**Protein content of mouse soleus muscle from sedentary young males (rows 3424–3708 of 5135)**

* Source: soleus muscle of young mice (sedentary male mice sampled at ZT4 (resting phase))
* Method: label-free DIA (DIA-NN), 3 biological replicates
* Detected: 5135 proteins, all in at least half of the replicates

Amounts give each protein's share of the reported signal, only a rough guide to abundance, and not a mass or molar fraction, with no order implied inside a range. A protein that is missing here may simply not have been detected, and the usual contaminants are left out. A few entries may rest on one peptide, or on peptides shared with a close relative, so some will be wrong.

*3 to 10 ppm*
* Abcd2
* Abhd10
* Acbd5
* Acot8
* Adck5
* Adi1
* Aifm2
* Ak4
* Alg1
* Alg10b
* Alg11
* Alg5
* Alpk2
* Amy1
* Ankfy1
* Ankrd17
* Ankrd23
* Ankrd28
* Aox1
* Apod
* Arfgap1
* Arhgap12
* Arhgap17
* Arvcf
* Atg9a
* Atp1b2
* Atp6v1d
* Baz1b
* C8g
* Cab39l
* Cask
* Castor2
* Ccdc22
* Ccdc93
* Cd163
* Cd2ap
* Chmp7
* Ciao1
* Cirbp
* Clcc1
* Clptm1l
* Cnksr1
* Cnn1
* Cnot1
* Cog5
* Cog7
* Cox19
* Cpn2
* Csk
* Ctbp2
* Ctdsp1
* Ctif
* Ctsz
* Cyb5d2
* Dapk2
* Dbnl
* Ddt
* Ddx23
* Dek
* Dennd4b
* Dhx30
* Dnajc10
* Dnajc28
* Dnlz
* Dnm1
* Dnpep
* Dtd2
* Efhd2
* Eif2d
* Eif2s3y
* Eif4e2
* Eif4e3
* Elac2
* Elmod2
* Elp3
* Emc10
* Eng
* Epn2
* Epn3
* Eps15
* Exosc5
* F12
* Fer
* Fhip2a
* Fhl2
* Fkbp10
* Fkbp15
* Fkbp5
* Fkbp7
* Fmnl3
* Fmo5
* Fry
* Fto
* Gabpa
* Galnt2
* Gatb
* Gbp3
* Gk
* Glyr1
* Gm20521
* Gm55359
* Gnl1
* Gpt2
* Gpx7
* Gspt2
* Gstm4
* Hax1
* Hdac2
* Hebp1
* Hexa
* Hnrnpul1
* Impdh1
* Inpp4a
* Insr
* Irak1
* Irgq
* Islr
* Itsn1
* Kcmf1
* Kif13a
* Kif2a
* Kifbp
* Klhl30
* Lgals8
* Lipt1
* Lipt2
* Lrrc14b
* Lrrc30
* Lsmem1
* Luc7l3
* Mad2l1bp
* Man2a2
* Map6
* Mboat7
* Mettl13
* Mrpl32
* Mrpl51
* Mrps10
* Mrps14
* Mrps26
* Mup20
* Myo1b
* Myo6
* Naga
* Nat2
* Necap1
* Neurl2
* Nfyc
* Ngly1
* Niban2
* Nmd3
* Npc1
* Nrip2
* Nrp1
* Ntan1
* Nub1
* Nudt14
* Nudt5
* Nup37
* Nup85
* Nup88
* Obsl1
* Ogdhl
* Ogfr
* Ormdl2
* Osgep
* Otud4
* Palm
* Papln
* Pcbp4
* Pck2
* Pcm1
* Pde6d
* Pfkp
* Pggt1b
* Phldb1
* Pik3ca
* Plcg1
* Pnkp
* Pnpo
* Poglut3
* Polr1c
* Polr2c
* Polr2e
* Ppat
* Ppcdc
* Ppil3
* Ppm1k
* Ppp3cb
* Prkra
* Prmt9
* Prodh
* Prph
* Prune2
* Psat1
* Pspc1
* Psph
* Ptgs1
* Pym1
* Pyroxd1
* Uncharacterized protein C15orf61 homolog (Q0VG49)
* Uncharacterized protein C1orf50 homolog (Q5EBG8)
* Glutaredoxin-like protein C5orf63 homolog (Q9CWB7)
* Rab24
* Rabgap1
* Rap2c
* Rbm8a
* Rcc1l
* Rela
* Rilpl1
* Rimoc1
* Rmnd5a
* Rpa2
* Rprd1b
* Rrm1
* Samd4a
* Sart3
* Sec23ip
* Sec62
* Sec63
* Sel1l
* Septin6
* Serinc3
* Sf3b6
* Sh3gl1
* Shisa4
* Slc29a1
* Slc35f6
* Slc3a2
* Slc4a7
* Slc9a2
* Smim26
* Smug1
* Snf8
* Snrnp40
* Srp19
* Srpk3
* Srr
* Srsf4
* Stam
* Stat1
* Stat5a
* Stom
* Stx18
* Supt16
* Syap1
* Syngr2
* Synj1
* Tbcd
* Tbl2
* Tcof1
* Tdrd3
* Tfeb
* Thumpd1
* Timm10b
* Tmed3
* Tmem161a
* Tmem19
* Tmem41b
* Tomm40l
* Tpmt
* Trir
* Trmt5
* Tsc22d1
* Txndc9
* Uap1
* Ubac1
* Ubap1
* Ube2f
* Ube3c
* Ubtd2
* Uck1
* Ufsp1
* Vars2
* Vasp
* Vmp1
* Vps16
* Vps18
* Vps51
* Washc5
* Wdr26
* Wdr41
* Wipi1
* Xpo5
* Zbtb20